Title: LAMTOR1-GFP interaction partners in human RPE-1 cells, GFP-Trap pull-down versus GFP alone

LAMTOR1 is the lipid-anchored subunit of Ragulator, which tethers the Rag GTPases to the lysosome surface so that mTORC1 can be activated by amino acids. GFP-tagged LAMTOR1 was transiently expressed in human retinal pigment epithelial RPE-1 cells with normal USP32 and captured with anti-GFP beads. Pull-downs of GFP alone from the same cells show which proteins stick to the beads or the tag.

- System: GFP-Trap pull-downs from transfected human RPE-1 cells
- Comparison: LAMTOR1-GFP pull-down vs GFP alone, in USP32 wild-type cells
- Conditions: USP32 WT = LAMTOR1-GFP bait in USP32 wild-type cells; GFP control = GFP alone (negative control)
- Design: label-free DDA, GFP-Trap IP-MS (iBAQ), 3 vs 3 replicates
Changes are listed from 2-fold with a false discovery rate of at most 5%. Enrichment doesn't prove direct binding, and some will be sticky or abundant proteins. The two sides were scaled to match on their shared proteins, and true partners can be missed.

Of 2137 proteins tested, 67 were enriched.

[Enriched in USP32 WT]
- LAMTOR1 [Q6IAA8]; 2600×
- ATP6V0A2 [Q9Y487]; 220×
- ATP6V0A1 [Q93050]; 95×
- LAMTOR4 [Q0VGL1]; 73×
- LAMTOR5 [O43504]; 54×
- TUBA1C [Q9BQE3]; 48×
- HCCS [P53701]; 25×
- ANKRD13A [Q8IZ07]; 23×
- ATP6AP1 [Q15904]; 23×
- ATP6V0D1 [P61421]; 22×
- ATP6V0C [P27449]; 22×
- PARVA/PARVB [Q9NVD7]; 16×
- VTI1B [Q9UEU0]; 14×
- BRD2 [P25440]; 13×
- ATP11C [Q8NB49]; 11×
- EIF3K [Q9UBQ5]; 7.4×
- TCOF1 [Q13428]; 7.1×
- MYADM [Q96S97]; 6.8×
- EXOG [Q9Y2C4]; 6.8×
- CHD1 [O14646]; 6.1×
- STX7 [O15400]; 6×
- STX6 [O43752]; 6×
- TUBA4A [P68366]; 5.3×
- TMEM214 [Q6NUQ4]; 5.1×
- HDGFL2 [Q7Z4V5]; 4.9×
- GPRC5A [Q8NFJ5]; 4.8×
- STX10 [O60499]; 4.7×
- IFITM3/IFITM2/IFITM1 [Q01628]; 4.4×
- AGRN [O00468]; 4.4×
- CD81 [P60033]; 4.3×
- FLOT2 [Q14254]; 4.3×
- SYPL1 [Q16563]; 4.1×
- STAM [Q92783]; 3.8×
- AP3B1 [O00203]; 3.7×
- ARFIP1 [P53367]; 3.2×
- NPTN [Q9Y639]; 3.2×
- SUCLG2 [Q96I99]; 3.2×
- VAMP3/VAMP2 [Q15836]; 3.2×
- LUZP1 [Q86V48]; 2.9×
- AFG3L2 [Q9Y4W6]; 2.8×
- SEC14L2/SEC14L3 [O76054]; 2.7×
- BAG2 [O95816]; 2.7×
- ARL6IP1 [Q15041]; 2.7×
- CLINT1 [Q14677]; 2.6×
- CPSF6 [Q16630]; 2.5×
- RPS27A/UBC/UBB/… [P62979]; 2.5×
- ATP5PD [O75947]; 2.5×
- PPID [Q08752]; 2.4×
- TUBA1A/TUBA3D/TUBA3C/… [Q71U36]; 2.3×
- SSRP1 [Q08945]; 2.2×
- SLC2A1 [P11166]; 2.2×
- TMED2 [Q15363]; 2.2×
- FLOT1 [O75955]; 2.1×
- RNH1 [P13489]; 2.1×

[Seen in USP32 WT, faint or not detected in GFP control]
- LAMTOR3 [Q9UHA4]; 3/3 replicates
- VTI1A [Q96AJ9]; 3/3 replicates
- NDUFB10 [O96000]; 3/3 replicates
- BYSL [Q13895]; 3/3 replicates
- OGFOD3 [Q6PK18]; 3/3 replicates
- PM20D2 [Q8IYS1]; 3/3 replicates
- ITCH [Q96J02]; 3/3 replicates
- VPS45 [Q9NRW7]; 3/3 replicates
- NFKB2 [Q00653]; 3/3 replicates
- SAR1B [Q9Y6B6]; 3/3 replicates
- TMEM63B [Q5T3F8]; 3/3 replicates
- GSDME [O60443]; 3/3 replicates
- SNTB1 [Q13884]; 3/3 replicates

The Ragulator subunits LAMTOR3, LAMTOR4 and LAMTOR5 co-purify with the bait, along with several membrane-sector (V0) subunits of the vacuolar ATPase, which is known to associate with Ragulator on lysosomes. Endosomal SNAREs such as STX6, STX7, STX10, VTI1A and VTI1B also come down, fitting LAMTOR1's location on late endosomes and lysosomes. The bait was overexpressed, so weaker or indirect partners may be over-represented.